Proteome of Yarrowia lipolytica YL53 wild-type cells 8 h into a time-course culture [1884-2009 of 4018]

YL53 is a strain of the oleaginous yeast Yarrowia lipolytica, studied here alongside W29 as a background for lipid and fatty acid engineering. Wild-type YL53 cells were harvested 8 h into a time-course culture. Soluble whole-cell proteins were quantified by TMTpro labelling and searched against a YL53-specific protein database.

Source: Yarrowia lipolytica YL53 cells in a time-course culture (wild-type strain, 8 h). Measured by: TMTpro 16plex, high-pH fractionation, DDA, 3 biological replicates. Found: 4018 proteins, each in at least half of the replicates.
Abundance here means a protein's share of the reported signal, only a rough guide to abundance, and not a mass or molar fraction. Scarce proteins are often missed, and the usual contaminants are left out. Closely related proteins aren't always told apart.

| Id | Description | Amount (ppm) |
| --- | --- | --- |
| YALI_CBS10739_B003170.1 | Note:Similar to OLA1 Obg-like ATPase 1 (Saccharomyces cerevisiae (strain ATCC 204508 / S288c)) | 110 |
| YALI_CBS10739_C010570.1 | Note:Protein of unknown function | 110 |
| YALI_CBS10739_A002980.1 | Note:Protein of unknown function | 110 |
| YALI_CBS10739_E012010.1 | Note:Protein of unknown function | 110 |
| YALI_CBS10739_B006490.1 | Note:Similar to CysA Serine O-succinyltransferase (Emericella nidulans) | 110 |
| YALI_CBS10739_C001630.1 | Note:Similar to PIN3 | 110 |
| YALI_CBS10739_F008300.1 | Note:Similar to Nedd8 Ubiquitin-like protein NEDD8 (Drosophila melanogaster) | 110 |
| YALI_CBS10739_E000500.1 | Note:Similar to pol5 rDNA transcriptional regulator pol5 (Schizosaccharomyces pombe (strain 972 / ATCC 24843)) | 110 |
| YALI_CBS10739_C009320.1 | Note:Similar to uch2 Ubiquitin carboxyl-terminal hydrolase 2 (Schizosaccharomyces pombe (strain 972 / ATCC 24843)) | 110 |
| YALI_CBS10739_C010810.1 | Note:Similar to HPA3 D-amino-acid N-acetyltransferase HPA3 (Saccharomyces cerevisiae (strain ATCC 204508 / S288c)) | 110 |
| PNO1 | Note:Similar to PNO1 Pre-rRNA-processing protein PNO1 (Yarrowia lipolytica (strain CLIB 122 / E 150)) | 110 |
| YALI_CBS10739_E015200.1 | Note:Similar to CWC15 Pre-mRNA-splicing factor CWC15 (Yarrowia lipolytica (strain CLIB 122 / E 150)) | 110 |
| RIM101 | Note:Similar to RIM101 pH-response transcription factor pacC/RIM101 (Yarrowia lipolytica (strain CLIB 122 / E 150)) | 110 |
| YALI_CBS10739_D005700.1 | Note:Similar to sum2 Protein sum2 (Schizosaccharomyces pombe (strain 972 / ATCC 24843)) | 110 |
| YALI_CBS10739_D002040.1 | Note:Similar to sip1 Pof6 interactor protein 1 (Schizosaccharomyces pombe (strain 972 / ATCC 24843)) | 110 |
| YALI_CBS10739_C006210.1 | Note:Similar to Npun_F5157 CinA-like protein (Nostoc punctiforme (strain ATCC 29133 / PCC 73102)) | 110 |
| YALI_CBS10739_D005780.1 | Note:Similar to SOF1 Protein SOF1 (Saccharomyces cerevisiae (strain ATCC 204508 / S288c)) | 110 |
| YALI_CBS10739_D004830.1 | Note:Similar to SPBC1861.05 Pseudouridine-metabolizing bifunctional protein C1861.05 (Schizosaccharomyces pombe (strain 972 / ATCC 24843)) | 110 |
| YALI_CBS10739_C005980.1 | Note:Similar to REH1 Cytoplasmic 60S subunit biogenesis factor REH1 (Saccharomyces cerevisiae (strain ATCC 204508 / S288c)) | 110 |
| YALI_CBS10739_B003520.1 | Note:Protein of unknown function | 110 |
| YALI_CBS10739_E011000.1 | Note:Similar to Tubulin beta-2 chain (Geotrichum candidum) | 110 |
| YALI_CBS10739_A001470.1 | Note:Similar to cdc73 Cell division control protein 73 (Schizosaccharomyces pombe (strain 972 / ATCC 24843)) | 110 |
| YALI_CBS10739_F006480.1 | Note:Similar to ZRT101 Zinc-regulated transporter 1 (Candida albicans (strain SC5314 / ATCC MYA-2876)) | 110 |
| YALI_CBS10739_E016360.1 | Note:Similar to GRXC6 Glutaredoxin-C6 (Oryza sativa subsp. japonica) | 110 |
| APT1 | Note:Similar to APT1 Adenine phosphoribosyltransferase (Yarrowia lipolytica (strain CLIB 122 / E 150)) | 110 |
| YALI_CBS10739_C001350.1 |  | 110 |
| YALI_CBS10739_F005120.1 | Note:Protein of unknown function | 110 |
| YALI_CBS10739_E000200.1 | Note:Protein of unknown function | 110 |
| YALI_CBS10739_E013230.1 | Note:Similar to APE1 Vacuolar aminopeptidase 1 (Saccharomyces cerevisiae (strain ATCC 204508 / S288c)) | 110 |
| YALI_CBS10739_B002360.1 | Note:Similar to SWI6 Transcription factor SWI6 (Pyricularia oryzae (strain 70-15 / ATCC MYA-4617 / FGSC 8958)) | 110 |
| YALI_CBS10739_A002880.1 | Note:Protein of unknown function | 110 |
| YALI_CBS10739_E008870.1 | Note:Similar to NPA3 GPN-loop GTPase 1 (Saccharomyces cerevisiae (strain ATCC 204508 / S288c)) | 110 |
| YALI_CBS10739_D005410.1 | Note:Similar to BUD20 Bud site selection protein 20 (Saccharomyces cerevisiae (strain ATCC 204508 / S288c)) | 110 |
| YALI_CBS10739_F006160.1 | Note:Similar to SYG1 Protein SYG1 (Saccharomyces cerevisiae (strain ATCC 204508 / S288c)) | 110 |
| YALI_CBS10739_D006230.1 | Note:Similar to MAK21 Ribosome biogenesis protein MAK21 (Saccharomyces cerevisiae (strain ATCC 204508 / S288c)) | 110 |
| YALI_CBS10739_C004370.1 | Note:Similar to TMP1 Thymidylate synthase (Candida albicans (strain SC5314 / ATCC MYA-2876)) | 110 |
| YALI_CBS10739_C010320.1 | Note:Protein of unknown function | 110 |
| YALI_CBS10739_D011280.1 | Note:Similar to SIT4 Serine/threonine-protein phosphatase PP1-1 (Saccharomyces cerevisiae (strain ATCC 204508 / S288c)) | 110 |
| YALI_CBS10739_E012470.1 | Note:Protein of unknown function | 110 |
| YALI_CBS10739_D001430.1 | Note:Similar to vps74 Vacuolar protein sorting-associated protein 74 (Schizosaccharomyces pombe (strain 972 / ATCC 24843)) | 110 |
| YALI_CBS10739_D005400.1 | Note:Similar to otu1 Putative ubiquitin thioesterase otu1 (Schizosaccharomyces pombe (strain 972 / ATCC 24843)) | 110 |
| YALI_CBS10739_D008750.1 | Note:Similar to usp102 U1 small nuclear ribonucleoprotein usp102 (Schizosaccharomyces pombe (strain 972 / ATCC 24843)) | 110 |
| YALI_CBS10739_C011810.1 | Note:Similar to ptc4 Protein phosphatase 2C homolog 4 (Schizosaccharomyces pombe (strain 972 / ATCC 24843)) | 110 |
| YALI_CBS10739_E000190.1 | Note:Similar to tif224 Translation initiation factor eIF2B subunit delta (Schizosaccharomyces pombe (strain 972 / ATCC 24843)) | 110 |
| YALI_CBS10739_E004810.1 | Note:Protein of unknown function | 110 |
| YALI_CBS10739_F006730.1 | Note:Similar to TRM7 tRNA (cytidine(32)/guanosine(34)-2'-O)-methyltransferase (Saccharomyces cerevisiae (strain ATCC 204508 / S288c)) | 110 |
| YALI_CBS10739_D002200.1 | Note:Similar to RRP4 Exosome complex component RRP4 (Saccharomyces cerevisiae (strain ATCC 204508 / S288c)) | 110 |
| YALI_CBS10739_D006200.1 | Note:Similar to UBC1 Ubiquitin-conjugating enzyme E2-16 kDa (Colletotrichum gloeosporioides) | 110 |
| DCN1 | Note:Similar to DCN1 Defective in cullin neddylation protein 1 (Yarrowia lipolytica (strain CLIB 122 / E 150)) | 110 |
| YALI_CBS10739_B004810.1 | Note:Similar to RPC10 DNA-directed RNA polymerases I, II, and III subunit RPABC4 (Saccharomyces cerevisiae (strain ATCC 204508 / S288c)) | 110 |
| YALI_CBS10739_D008050.1 | Note:Protein of unknown function | 100 |
| YALI_CBS10739_F004240.1 | Note:Similar to UTP7 U3 small nucleolar RNA-associated protein 7 (Saccharomyces cerevisiae (strain ATCC 204508 / S288c)) | 100 |
| YALI_CBS10739_D002480.1 | Note:Similar to uba2 Ubiquitin-activating enzyme E1-like (Schizosaccharomyces pombe (strain 972 / ATCC 24843)) | 100 |
| SBH1 | Note:Similar to SBH1 Protein transport protein Sec61 subunit beta (Yarrowia lipolytica (strain CLIB 122 / E 150)) | 100 |
| YALI_CBS10739_D000390.1 | Note:Similar to KRI1 Protein KRI1 (Saccharomyces cerevisiae (strain ATCC 204508 / S288c)) | 100 |
| YALI_CBS10739_B001640.1 | Note:Similar to CBK1 Serine/threonine-protein kinase CBK1 (Yarrowia lipolytica (strain CLIB 122 / E 150)) | 100 |
| YALI_CBS10739_E016330.1 | Note:Similar to RKM4 Ribosomal lysine N-methyltransferase 4 (Saccharomyces cerevisiae (strain ATCC 204508 / S288c)) | 100 |
| YALI_CBS10739_B005850.1 | Note:Similar to cao1 Copper amine oxidase 1 (Schizosaccharomyces pombe (strain 972 / ATCC 24843)) | 100 |
| YALI_CBS10739_E004740.1 | Note:Protein of unknown function | 100 |
| YALI_CBS10739_A005290.1 | Note:Similar to PFS2 Polyadenylation factor subunit 2 (Yarrowia lipolytica (strain CLIB 122 / E 150)) | 100 |
| YALI_CBS10739_E012900.1 | Note:Similar to MAM3 Protein MAM3 (Saccharomyces cerevisiae (strain ATCC 204508 / S288c)) | 100 |
| YALI_CBS10739_E010330.1 | Note:Protein of unknown function | 100 |
| YALI_CBS10739_A003260.1 | Note:Similar to FOL2 GTP cyclohydrolase 1 (Saccharomyces cerevisiae (strain ATCC 204508 / S288c)) | 100 |
| YALI_CBS10739_E005720.1 | Note:Similar to NAB2 Nuclear polyadenylated RNA-binding protein NAB2 (Saccharomyces cerevisiae (strain ATCC 204508 / S288c)) | 100 |
| YALI_CBS10739_E015970.1 | Note:Similar to coq9 Ubiquinone biosynthesis protein coq9, mitochondrial (Schizosaccharomyces pombe (strain 972 / ATCC 24843)) | 100 |
| YALI_CBS10739_C003530.1 | Note:Similar to BET3 Trafficking protein particle complex subunit BET3 (Saccharomyces cerevisiae (strain ATCC 204508 / S288c)) | 100 |
| YALI_CBS10739_D011170.1 | Note:Similar to trp4 Anthranilate phosphoribosyltransferase (Schizosaccharomyces pombe (strain 972 / ATCC 24843)) | 100 |
| YALI_CBS10739_A001650.1 | Note:Similar to SPBC646.07c Putative enoyl reductase C646.07c (Schizosaccharomyces pombe (strain 972 / ATCC 24843)) | 100 |
| YALI_CBS10739_E003690.1 | Note:Similar to SCY1 Protein kinase-like protein SCY1 (Saccharomyces cerevisiae (strain ATCC 204508 / S288c)) | 100 |
| YALI_CBS10739_D000740.1 | Note:Protein of unknown function | 100 |
| YALI_CBS10739_F001280.1 | Note:Similar to CST26 2-acyl-1-lysophosphatidylinositol acyltransferase (Saccharomyces cerevisiae (strain ATCC 204508 / S288c)) | 100 |
| YALI_CBS10739_D004780.1 |  | 100 |
| YALI_CBS10739_A004390.1 | Note:Similar to NGG1 Chromatin-remodeling complexes subunit NGG1 (Saccharomyces cerevisiae (strain ATCC 204508 / S288c)) | 100 |
| set-2 | Note:Similar to set-2 Histone-lysine N-methyltransferase, H3 lysine-36 specific (Yarrowia lipolytica (strain CLIB 122 / E 150)) | 100 |
| YALI_CBS10739_F006850.1 | Note:Similar to Bbox1 Gamma-butyrobetaine dioxygenase (Mus musculus) | 100 |
| YALI_CBS10739_F007670.1 | Note:Similar to YSC84 Protein YSC84 (Saccharomyces cerevisiae (strain ATCC 204508 / S288c)) | 100 |
| YALI_CBS10739_E004490.1 | Note:Similar to RFC2 Replication factor C subunit 2 (Saccharomyces cerevisiae (strain ATCC 204508 / S288c)) | 100 |
| YALI_CBS10739_C010240.2 | Note:Similar to Adenylate cyclase (Podospora anserina) | 100 |
| YALI_CBS10739_E014500.1 | Note:Similar to OYE3 NADPH dehydrogenase 3 (Saccharomyces cerevisiae (strain ATCC 204508 / S288c)) | 100 |
| YALI_CBS10739_E006870.1 | Note:Protein of unknown function | 100 |
| YALI_CBS10739_F008780.1 | Note:Similar to SCP1 Transgelin (Saccharomyces cerevisiae (strain ATCC 204508 / S288c)) | 100 |
| YALI_CBS10739_E013110.1 | Note:Similar to SAS10 Something about silencing protein 10 (Saccharomyces cerevisiae (strain ATCC 204508 / S288c)) | 100 |
| YALI_CBS10739_F003380.1 | Note:Similar to SPAC4G9.12 Probable gluconokinase (Schizosaccharomyces pombe (strain 972 / ATCC 24843)) | 100 |
| IML2 | Note:Similar to IML2 Inclusion body clearance protein IML2 (Yarrowia lipolytica (strain CLIB 122 / E 150)) | 100 |
| YALI_CBS10739_D008850.1 | Note:Protein of unknown function | 100 |
| SIP5 | Note:Similar to SIP5 Protein SIP5 (Yarrowia lipolytica (strain CLIB 122 / E 150)) | 100 |
| YALI_CBS10739_C005350.1 | Note:Similar to ppt1 Serine/threonine-protein phosphatase T (Aspergillus oryzae (strain ATCC 42149 / RIB 40)) | 100 |
| YALI_CBS10739_B003010.1 | Note:Similar to scd1 Rho guanine nucleotide exchange factor scd1 (Schizosaccharomyces pombe (strain 972 / ATCC 24843)) | 100 |
| YALI_CBS10739_B006010.1 | Note:Similar to SPBC2G2.13c Deoxycytidylate deaminase (Schizosaccharomyces pombe (strain 972 / ATCC 24843)) | 100 |
| N7BML | Note:Similar to N7BML NADH-ubiquinone oxidoreductase assembly factor N7BML (Yarrowia lipolytica (strain CLIB 122 / E 150)) | 100 |
| YALI_CBS10739_E010280.1 | Note:Similar to YBL086C Uncharacterized protein YBL086C (Saccharomyces cerevisiae (strain ATCC 204508 / S288c)) | 100 |
| YALI_CBS10739_D003380.1 | Note:Protein of unknown function | 100 |
| YALI_CBS10739_F007370.1 | Note:Similar to TYR1 Prephenate dehydrogenase | 100 |
| YALI_CBS10739_C005860.1 | Note:Protein of unknown function | 100 |
| YALI_CBS10739_E004440.1 | Note:Similar to AVT3 Vacuolar amino acid transporter 3 (Saccharomyces cerevisiae (strain ATCC 204508 / S288c)) | 100 |
| YALI_CBS10739_A006410.1 | Note:Similar to DBP4 ATP-dependent RNA helicase DBP4 (Yarrowia lipolytica (strain CLIB 122 / E 150)) | 100 |
| YALI_CBS10739_C009040.1 | Note:Similar to FSF1 Sideroflexin FSF1 (Saccharomyces cerevisiae (strain ATCC 204508 / S288c)) | 100 |
| YALI_CBS10739_D006060.1 | Note:Similar to TRL1 tRNA ligase (Saccharomyces cerevisiae (strain ATCC 204508 / S288c)) | 100 |
| EFR3 | Note:Similar to EFR3 Protein EFR3 (Yarrowia lipolytica (strain CLIB 122 / E 150)) | 100 |
| YALI_CBS10739_F009170.1 | Note:Similar to RRP40 Exosome complex component RRP40 (Saccharomyces cerevisiae (strain ATCC 204508 / S288c)) | 100 |
| YALI_CBS10739_D000730.1 | Note:Similar to YGR127W Uncharacterized protein YGR127W (Saccharomyces cerevisiae (strain ATCC 204508 / S288c)) | 100 |
| YALI_CBS10739_D003930.1 | Note:Protein of unknown function | 100 |
| YALI_CBS10739_F002680.1 | Note:Protein of unknown function | 100 |
| YALI_CBS10739_E013910.1 | Note:Similar to toa2 Transcription initiation factor IIA subunit 2 (Emericella nidulans (strain FGSC A4 / ATCC 38163 / CBS 112.46 / NRRL 194 / M139)) | 99 |
| YALI_CBS10739_B005410.1 | Note:Similar to KIN4 Serine/threonine-protein kinase KIN4 (Saccharomyces cerevisiae (strain ATCC 204508 / S288c)) | 99 |
| YALI_CBS10739_C001880.1 | Note:Similar to CDC11 Cell division control protein 11 (Saccharomyces cerevisiae (strain ATCC 204508 / S288c)) | 99 |
| YALI_CBS10739_B002830.1 | Note:Similar to SPCC70.08c Uncharacterized methyltransferase C70.08c (Schizosaccharomyces pombe (strain 972 / ATCC 24843)) | 99 |
| YALI_CBS10739_B002790.1 | Note:Similar to KRE6 Beta-glucan synthesis-associated protein KRE6 (Saccharomyces cerevisiae (strain ATCC 204508 / S288c)) | 99 |
| YALI_CBS10739_E011460.1 | Note:Similar to HDA3 HDA1 complex subunit 3 (Saccharomyces cerevisiae (strain ATCC 204508 / S288c)) | 99 |
| YALI_CBS10739_E011970.1 | Note:Similar to CBC2 Nuclear cap-binding protein subunit 2 (Saccharomyces cerevisiae (strain ATCC 204508 / S288c)) | 99 |
| YALI_CBS10739_B002610.1 | Note:Similar to ABD1 mRNA cap guanine-N(7) methyltransferase (Yarrowia lipolytica (strain CLIB 122 / E 150)) | 99 |
| YALI_CBS10739_A000720.1 | Note:Similar to RFC3 Replication factor C subunit 3 (Blastobotrys adeninivorans) | 99 |
| YALI_CBS10739_D001250.1 | Note:Similar to ade5 Phosphoribosylglycinamide formyltransferase (Schizosaccharomyces pombe (strain 972 / ATCC 24843)) | 98 |
| YALI_CBS10739_E013630.1 | Note:Similar to RPF1 Ribosome production factor 1 (Saccharomyces cerevisiae (strain ATCC 204508 / S288c)) | 98 |
| YALI_CBS10739_E004730.1 | Note:Similar to moxY FAD-binding monooxygenase moxY (Dothistroma septosporum) | 98 |
| YALI_CBS10739_F005730.1 | Note:Similar to zfp36l2 mRNA decay activator protein ZFP36L2 (Xenopus tropicalis) | 98 |
| YALI_CBS10739_C007380.1 | Note:Protein of unknown function | 98 |
| YALI_CBS10739_B001420.1 | Note:Similar to rnr-2 Ribonucleoside-diphosphate reductase small chain (Neurospora crassa (strain ATCC 24698 / 74-OR23-1A / CBS 708.71 / DSM 1257 / FGSC 987)) | 98 |
| YALI_CBS10739_D002550.1 | Note:Similar to syj1 Inositol-1,4,5-trisphosphate 5-phosphatase 1 (Schizosaccharomyces pombe (strain 972 / ATCC 24843)) | 98 |
| YALI_CBS10739_C007150.2 | Note:Similar to YVH1 Tyrosine-protein phosphatase YVH1 (Saccharomyces cerevisiae (strain ATCC 204508 / S288c)) | 97 |
| YALI_CBS10739_E004370.1 | Note:Similar to LCP5 U3 small nucleolar ribonucleoprotein protein LCP5 (Saccharomyces cerevisiae (strain ATCC 204508 / S288c)) | 97 |
| YALI_CBS10739_A002330.1 | Note:Similar to mit(1)15 Centromere/kinetochore protein zw10 (Drosophila grimshawi) | 97 |
| YALI_CBS10739_C003790.1 | Note:Protein of unknown function | 97 |
| YALI_CBS10739_F001540.1 | Note:Similar to med15 Mediator of RNA polymerase II transcription subunit 15 (Schizosaccharomyces pombe (strain 972 / ATCC 24843)) | 97 |
| YALI_CBS10739_F002050.1 | Note:Similar to RRP14 Ribosomal RNA-processing protein 14 (Saccharomyces cerevisiae (strain ATCC 204508 / S288c)) | 97 |
| YALI_CBS10739_F000520.1 | Note:Similar to AQY2 Aquaporin-2 (Saccharomyces cerevisiae) | 97 |